**Protein composition of naive CD8 T cells sorted from mouse lymph nodes [1-237 of 4273]**

Naive CD8 T cells were purified by cell sorting from the lymph nodes of C57BL/6-background mice carrying a CD4-Cre transgene. The cells were selected as CD8-positive, CD4-negative, CD44-low and CD62L-high, which marks T cells that have not yet met their antigen. They were frozen directly after sorting without culture, so this is the resting state that precedes antigen activation.

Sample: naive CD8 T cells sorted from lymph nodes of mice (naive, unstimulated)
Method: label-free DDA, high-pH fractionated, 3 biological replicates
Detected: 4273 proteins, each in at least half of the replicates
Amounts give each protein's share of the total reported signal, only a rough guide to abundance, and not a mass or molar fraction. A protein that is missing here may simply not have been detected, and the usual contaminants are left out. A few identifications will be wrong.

| rank | gene name | protein | amount (%) |
| --- | --- | --- | --- |
| 1 | H4c1 | Histone H4 | 7 |
| 2 | Hist1h2bp | Histone H2B type 1-P | 5.7 |
| 3 | H1-2 | Histone H1.2 | 5.6 |
| 4 | Actb | Actin, cytoplasmic 1 | 4.9 |
| 5 | H3c2 | Histone H3.2 | 3.5 |
| 6 | Myh9 | Myosin-9 | 1.8 |
| 7 | H2ac20/Hist2h2aa1 | Histone H2A type 2-C | 1.6 |
| 8 | Rps27a/Ubb/Ubc | Ubiquitin-ribosomal protein eS31 fusion protein | 1.1 |
| 9 | Msn | Moesin | 0.83 |
| 10 | Coro1a | Coronin-1A | 0.81 |
| 11 | H1-5 | Histone H1.5 | 0.81 |
| 12 | Gapdh | Glyceraldehyde-3-phosphate dehydrogenase | 0.81 |
| 13 | Hsp90ab1 | Heat shock protein HSP 90-beta | 0.78 |
| 14 | Eef1a1 | Elongation factor 1-alpha 1 | 0.7 |
| 15 | Hspa8 | Heat shock cognate 71 kDa protein | 0.57 |
| 16 | Vim | Vimentin | 0.57 |
| 17 | Anxa6 | Annexin A6 | 0.56 |
| 18 | Cfl1 | Cofilin-1 | 0.56 |
| 19 | H1-3 | Histone H1.3 | 0.55 |
| 20 | Macroh2a1 | Core histone macro-H2A.1 | 0.54 |
| 21 | H1-4 | Histone H1.4 | 0.53 |
| 22 | Lmnb1 | Lamin-B1 | 0.5 |
| 23 | Tpm3 | Tropomyosin alpha-3 chain | 0.5 |
| 24 | Hnrnpa3 | Heterogeneous nuclear ribonucleoprotein A3 | 0.44 |
| 25 | Hnrnpa2b1 | Heterogeneous nuclear ribonucleoproteins A2/B1 | 0.42 |
| 26 | Hnrnpu | Heterogeneous nuclear ribonucleoprotein U | 0.37 |
| 27 | Eno1 | Alpha-enolase | 0.37 |
| 28 | Ncl | Nucleolin | 0.36 |
| 29 | Hmgb1 | High mobility group protein B1 | 0.34 |
| 30 | Lcp1 | Plastin-2 | 0.34 |
| 31 | Flna | Filamin-A | 0.34 |
| 32 | Actn1 | Alpha-actinin-1 | 0.34 |
| 33 | Eef2 | Elongation factor 2 | 0.34 |
| 34 | H1-1 | Histone H1.1 | 0.33 |
| 35 | Set | Protein SET | 0.33 |
| 36 | Slc25a5 | ADP/ATP translocase 2 | 0.33 |
| 37 | Pkm | Pyruvate kinase PKM | 0.32 |
| 38 | Arhgdib | Rho GDP-dissociation inhibitor 2 | 0.31 |
| 39 | Arhgdia | Rho GDP-dissociation inhibitor 1 | 0.31 |
| 40 | Anp32a | Acidic leucine-rich nuclear phosphoprotein 32 family member A | 0.31 |
| 41 | Atp5f1b | ATP synthase F(1) complex catalytic subunit beta, mitochondrial | 0.3 |
| 42 | Atp5f1a | ATP synthase F(1) complex subunit alpha, mitochondrial | 0.3 |
| 43 | Cap1 | Adenylyl cyclase-associated protein 1 | 0.29 |
| 44 | Tkt | Transketolase | 0.27 |
| 45 | Tubb5 | Tubulin beta-5 chain | 0.27 |
| 46 | Npm1 | Nucleophosmin | 0.26 |
| 47 | Pfn1 | Profilin-1 | 0.26 |
| 48 | Cotl1 | Coactosin-like protein | 0.26 |
| 49 | Ywhaz | 14-3-3 protein zeta/delta | 0.26 |
| 50 | Tuba1b | Tubulin alpha-1B chain | 0.25 |
| 51 | Ptprc | Receptor-type tyrosine-protein phosphatase C | 0.25 |
| 52 | Hnrnpk | Heterogeneous nuclear ribonucleoprotein K | 0.23 |
| 53 | Gimap4 | GTPase IMAP family member 4 | 0.23 |
| 54 | Calr | Calreticulin | 0.22 |
| 55 | Arpc2 | Actin-related protein 2/3 complex subunit 2 | 0.22 |
| 56 | Hnrnpf | Heterogeneous nuclear ribonucleoprotein F | 0.21 |
| 57 | Ldha | L-lactate dehydrogenase A chain | 0.21 |
| 58 | Ahcy | Adenosylhomocysteinase | 0.2 |
| 59 | Wdr1 | WD repeat-containing protein 1 | 0.2 |
| 60 | Ran | GTP-binding nuclear protein Ran | 0.2 |
| 61 | Arpc1b | Actin-related protein 2/3 complex subunit 1B | 0.2 |
| 62 | Samhd1 | Deoxynucleoside triphosphate triphosphohydrolase SAMHD1 | 0.2 |
| 63 | Hsp90aa1 | Heat shock protein HSP 90-alpha | 0.19 |
| 64 | Lta4h | Leukotriene A-4 hydrolase | 0.19 |
| 65 | Pdia3 | Protein disulfide-isomerase A3 | 0.19 |
| 66 | Srsf1 | Serine/arginine-rich splicing factor 1 | 0.18 |
| 67 | Mdh1 | Malate dehydrogenase, cytoplasmic | 0.18 |
| 68 | Nop56 | Nucleolar protein 56 | 0.18 |
| 69 | Hspd1 | 60 kDa heat shock protein, mitochondrial | 0.18 |
| 70 | Rpl4 | Large ribosomal subunit protein uL4 | 0.17 |
| 71 | Sfpq | Splicing factor, proline- and glutamine-rich | 0.16 |
| 72 | Rps3a | Small ribosomal subunit protein eS1 | 0.16 |
| 73 | Rpl6 | Large ribosomal subunit protein eL6 | 0.16 |
| 74 | Hnrnpl | Heterogeneous nuclear ribonucleoprotein L | 0.16 |
| 75 | Hmgb2 | High mobility group protein B2 | 0.15 |
| 76 | Ddx39b | Spliceosome RNA helicase Ddx39b | 0.15 |
| 77 | Rps18 | Small ribosomal subunit protein uS13 | 0.15 |
| 78 | Ptpn6 | Tyrosine-protein phosphatase non-receptor type 6 | 0.15 |
| 79 | Eif4a1 | Eukaryotic initiation factor 4A-I | 0.15 |
| 80 | Atic | Bifunctional purine biosynthesis protein ATIC | 0.15 |
| 81 | Hp1bp3 | Heterochromatin protein 1-binding protein 3 | 0.15 |
| 82 | Hnrnpa0 | Heterogeneous nuclear ribonucleoprotein A0 | 0.14 |
| 83 | Rps3 | Small ribosomal subunit protein uS3 | 0.14 |
| 84 | Fbl | rRNA 2'-O-methyltransferase fibrillarin | 0.14 |
| 85 | Mdh2 | Malate dehydrogenase, mitochondrial | 0.14 |
| 86 | Tcof1 | Treacle protein | 0.14 |
| 87 | Sptan1 | Spectrin alpha chain, non-erythrocytic 1 | 0.13 |
| 88 | Cltc | Clathrin heavy chain 1 | 0.13 |
| 89 | Sptbn1 | Spectrin beta chain, non-erythrocytic 1 | 0.13 |
| 90 | Rac2 | Ras-related C3 botulinum toxin substrate 2 | 0.13 |
| 91 | Uba1 | Ubiquitin-like modifier-activating enzyme 1 | 0.13 |
| 92 | Prpf8 | Pre-mRNA-processing-splicing factor 8 | 0.13 |
| 93 | Rcc2 | Protein RCC2 | 0.13 |
| 94 | Sf3b1 | Splicing factor 3B subunit 1 | 0.13 |
| 95 | Rpl27 | Large ribosomal subunit protein eL27 | 0.12 |
| 96 | Ptma | Prothymosin alpha | 0.12 |
| 97 | Tln1 | Talin-1 | 0.12 |
| 98 | Dhx9 | ATP-dependent RNA helicase A | 0.12 |
| 99 | Rpl7 | Large ribosomal subunit protein uL30 | 0.12 |
| 100 | Cct2 | T-complex protein 1 subunit beta | 0.12 |
| 101 | Rpl7a | Large ribosomal subunit protein eL8 | 0.12 |
| 102 | Hnrnpa1 | Heterogeneous nuclear ribonucleoprotein A1 | 0.12 |
| 103 | Rps4x | Small ribosomal subunit protein eS4 | 0.12 |
| 104 | Nop58 | Nucleolar protein 58 | 0.12 |
| 105 | Glud1 | Glutamate dehydrogenase 1, mitochondrial | 0.12 |
| 106 | Eif4a3 | Eukaryotic initiation factor 4A-III | 0.12 |
| 107 | Capza1 | F-actin-capping protein subunit alpha-1 | 0.11 |
| 108 | Top2b | DNA topoisomerase 2-beta | 0.11 |
| 109 | Ssb | Lupus La protein homolog | 0.11 |
| 110 | Mybbp1a | Myb-binding protein 1A | 0.11 |
| 111 | Iqgap1 | Ras GTPase-activating-like protein IQGAP1 | 0.11 |
| 112 | Chd2 | Chromodomain-helicase-DNA-binding protein 2 | 0.11 |
| 113 | Sun2 | SUN domain-containing protein 2 | 0.11 |
| 114 | Dhx15 | ATP-dependent RNA helicase DHX15 | 0.11 |
| 115 | Srsf2 | Serine/arginine-rich splicing factor 2 | 0.11 |
| 116 | Ddx21 | Nucleolar RNA helicase 2 | 0.11 |
| 117 | Thy1 | Thy-1 membrane glycoprotein | 0.11 |
| 118 | Hnrnpul2 | Heterogeneous nuclear ribonucleoprotein U-like protein 2 | 0.11 |
| 119 | Rps14 | Small ribosomal subunit protein uS11 | 0.11 |
| 120 | Cct8 | T-complex protein 1 subunit theta | 0.11 |
| 121 | Mecp2 | Methyl-CpG-binding protein 2 | 0.11 |
| 122 | Ybx1 | Y-box-binding protein 1 | 0.11 |
| 123 | Dync1h1 | Cytoplasmic dynein 1 heavy chain 1 | 0.11 |
| 124 | Lsp1 | Lymphocyte-specific protein 1 | 0.1 |
| 125 | Rps8 | Small ribosomal subunit protein eS8 | 0.1 |
| 126 | Rack1 | Small ribosomal subunit protein RACK1 | 0.1 |
| 127 | H3-3a/H3-5 | Histone H3.3 | 0.1 |
| 128 | Rpl13 | Large ribosomal subunit protein eL13 | 0.1 |
| 129 | Snrnp200 | U5 small nuclear ribonucleoprotein 200 kDa helicase | 0.1 |
| 130 | Lbr | Delta(14)-sterol reductase LBR | 0.1 |
| 131 | Rpl5 | Large ribosomal subunit protein uL18 | 0.1 |
| 132 | Rpl23a | Large ribosomal subunit protein uL23 | 0.1 |
| 133 | Pyhin1/Ifi214 | Pyrin and HIN domain-containing protein 1 | 0.1 |
| 134 | Dock2 | Dedicator of cytokinesis protein 2 | 0.1 |
| 135 | Cbx3 | Chromobox protein homolog 3 | 0.099 |
| 136 | Rps17 | Small ribosomal subunit protein eS17 | 0.096 |
| 137 | Sod1 | Superoxide dismutase [Cu-Zn] | 0.096 |
| 138 | Rhoa | Transforming protein RhoA | 0.095 |
| 139 | Rps11 | Small ribosomal subunit protein uS17 | 0.095 |
| 140 | Ddx5 | Probable ATP-dependent RNA helicase DDX5 | 0.095 |
| 141 | Apex1 | DNA repair nuclease/redox regulator APEX1 | 0.095 |
| 142 | Prdx1 | Peroxiredoxin-1 | 0.094 |
| 143 | Stat1 | Signal transducer and activator of transcription 1 | 0.094 |
| 144 | Esyt1 | Extended synaptotagmin-1 | 0.094 |
| 145 | Snd1 | Staphylococcal nuclease domain-containing protein 1 | 0.093 |
| 146 | Cct3 | T-complex protein 1 subunit gamma | 0.092 |
| 147 | Rap1b | Ras-related protein Rap-1b | 0.092 |
| 148 | Nono | Non-POU domain-containing octamer-binding protein | 0.091 |
| 149 | Hnrnpc | Heterogeneous nuclear ribonucleoproteins C1/C2 | 0.091 |
| 150 | Thrap3 | Thyroid hormone receptor-associated protein 3 | 0.09 |
| 151 | Akr1b1 | Aldo-keto reductase family 1 member B1 | 0.09 |
| 152 | Rpl22 | Large ribosomal subunit protein eL22 | 0.089 |
| 153 | Ezr | Ezrin | 0.089 |
| 154 | Actr3 | Actin-related protein 3 | 0.088 |
| 155 | Gdi2 | Rab GDP dissociation inhibitor beta | 0.088 |
| 156 | Trim28 | Transcription intermediary factor 1-beta | 0.088 |
| 157 | Sh3kbp1 | SH3 domain-containing kinase-binding protein 1 | 0.088 |
| 158 | Sub1 | Activated RNA polymerase II transcriptional coactivator p15 | 0.088 |
| 159 | Hspa5 | Endoplasmic reticulum chaperone BiP | 0.087 |
| 160 | Ppia | Peptidyl-prolyl cis-trans isomerase A | 0.087 |
| 161 | Rpl18 | Large ribosomal subunit protein eL18 | 0.086 |
| 162 | Rpl3 | Large ribosomal subunit protein uL3 | 0.085 |
| 163 | Tufm | Elongation factor Tu, mitochondrial | 0.085 |
| 164 | Twf2 | Twinfilin-2 | 0.084 |
| 165 | Canx | Calnexin | 0.084 |
| 166 | Hcls1 | Hematopoietic lineage cell-specific protein | 0.083 |
| 167 | Aco2 | Aconitate hydratase, mitochondrial | 0.083 |
| 168 | Hspa4 | Heat shock 70 kDa protein 4 | 0.082 |
| 169 | Rpl8 | Large ribosomal subunit protein uL2 | 0.082 |
| 170 | Hspa9 | Stress-70 protein, mitochondrial | 0.082 |
| 171 | Tcp1 | T-complex protein 1 subunit alpha | 0.081 |
| 172 | Pgk1 | Phosphoglycerate kinase 1 | 0.081 |
| 173 | Arhgap45 | Rho GTPase-activating protein 45 | 0.081 |
| 174 | Atp1a1 | Sodium/potassium-transporting ATPase subunit alpha-1 | 0.081 |
| 175 | Capzb | F-actin-capping protein subunit beta | 0.08 |
| 176 | Rbmxl1 | RNA binding motif protein, X-linked-like-1 | 0.08 |
| 177 | Psme2 | Proteasome activator complex subunit 2 | 0.079 |
| 178 | Bin2 | Bridging integrator 2 | 0.079 |
| 179 | Pabpc1 | Polyadenylate-binding protein 1 | 0.078 |
| 180 | Irag2 | Inositol 1,4,5-triphosphate receptor associated 2 | 0.077 |
| 181 | Rpl23 | Large ribosomal subunit protein uL14 | 0.076 |
| 182 | Nup210 | Nuclear pore membrane glycoprotein 210 | 0.076 |
| 183 | Rplp0 | Large ribosomal subunit protein uL10 | 0.076 |
| 184 | Cct4 | T-complex protein 1 subunit delta | 0.076 |
| 185 | Eif3a | Eukaryotic translation initiation factor 3 subunit A | 0.076 |
| 186 | Hsp90b1 | Endoplasmin | 0.075 |
| 187 | Eef1g | Elongation factor 1-gamma | 0.075 |
| 188 | Tmpo | Lamina-associated polypeptide 2, isoforms alpha/zeta | 0.075 |
| 189 | Evl | Ena/VASP-like protein | 0.075 |
| 190 | Rpl10/Rpl10l | Large ribosomal subunit protein uL16 | 0.075 |
| 191 | Stip1 | Stress-induced-phosphoprotein 1 | 0.075 |
| 192 | Lmnb2 | Lamin-B2 | 0.074 |
| 193 | Sf3b2 | Splicing factor 3B subunit 2 | 0.074 |
| 194 | Actn4 | Alpha-actinin-4 | 0.073 |
| 195 | Arf1/Arf3 | ADP-ribosylation factor 1 | 0.073 |
| 196 | Arhgef1 | Rho guanine nucleotide exchange factor 1 | 0.073 |
| 197 | Pdcd4 | Programmed cell death protein 4 | 0.072 |
| 198 | Rpl14 | Large ribosomal subunit protein eL14 | 0.072 |
| 199 | Dpysl2 | Dihydropyrimidinase-related protein 2 | 0.072 |
| 200 | Vcp | Transitional endoplasmic reticulum ATPase | 0.071 |
| 201 | Rpl9 | Large ribosomal subunit protein uL6 | 0.071 |
| 202 | Lasp1 | LIM and SH3 domain protein 1 | 0.071 |
| 203 | Ddx3x/D1Pas1 | ATP-dependent RNA helicase DDX3X | 0.071 |
| 204 | Dkc1 | H/ACA ribonucleoprotein complex subunit DKC1 | 0.07 |
| 205 | Tpr | Nucleoprotein TPR | 0.07 |
| 206 | Snrnp70 | U1 small nuclear ribonucleoprotein 70 kDa | 0.07 |
| 207 | Dnaja1 | DnaJ homolog subfamily A member 1 | 0.069 |
| 208 | Sf3b3 | Splicing factor 3B subunit 3 | 0.069 |
| 209 | Gsr | Glutathione reductase, mitochondrial | 0.068 |
| 210 | Smc1a | Structural maintenance of chromosomes protein 1A | 0.068 |
| 211 | Serbp1 | SERPINE1 mRNA-binding protein 1 | 0.068 |
| 212 | Rpl15 | Large ribosomal subunit protein eL15 | 0.067 |
| 213 | Rpsa | Small ribosomal subunit protein uS2 | 0.067 |
| 214 | Psme1 | Proteasome activator complex subunit 1 | 0.067 |
| 215 | Dek | Protein DEK | 0.067 |
| 216 | Chd4 | Chromodomain-helicase-DNA-binding protein 4 | 0.067 |
| 217 | Rps20 | Small ribosomal subunit protein uS10 | 0.067 |
| 218 | Gstp1/Gstp2 | Glutathione S-transferase P 1 | 0.067 |
| 219 | Numa1 | Nuclear mitotic apparatus protein 1 | 0.066 |
| 220 | Srsf6 | Serine/arginine-rich splicing factor 6 | 0.066 |
| 221 | Rps23 | Small ribosomal subunit protein uS12 | 0.066 |
| 222 | Rps13 | Small ribosomal subunit protein uS15 | 0.065 |
| 223 | Eef1d | Elongation factor 1-delta | 0.065 |
| 224 | Supt5h | Transcription elongation factor SPT5 | 0.065 |
| 225 | Rpl34 | Large ribosomal subunit protein eL34 | 0.064 |
| 226 | Rps25 | Small ribosomal subunit protein eS25 | 0.064 |
| 227 | Rpl17 | Large ribosomal subunit protein uL22 | 0.064 |
| 228 | Rpl21 | Large ribosomal subunit protein eL21 | 0.063 |
| 229 | Dnajc8 | DnaJ homolog subfamily C member 8 | 0.063 |
| 230 | Acin1 | Apoptotic chromatin condensation inducer in the nucleus | 0.062 |
| 231 | Myo1g | Unconventional myosin-Ig | 0.062 |
| 232 | Srsf7 | Serine/arginine-rich splicing factor 7 | 0.062 |
| 233 | Kpnb1 | Importin subunit beta-1 | 0.061 |
| 234 | Rbm3 | RNA-binding protein 3 | 0.061 |
| 235 | Vars1 | Valine--tRNA ligase | 0.061 |
| 236 | Aldoa | Fructose-bisphosphate aldolase A | 0.061 |
| 237 | Sdha | Succinate dehydrogenase [ubiquinone] flavoprotein subunit, mitochondrial | 0.061 |

Core histones and linker histone H1 variants lead the list, followed by cytoplasmic actin. This fits small, quiescent cells in which the nucleus takes up much of the cell volume. Leukocyte cytoskeletal regulators such as coronin-1A, moesin, plastin-2 and Rho GDP-dissociation inhibitor 2 also rank high.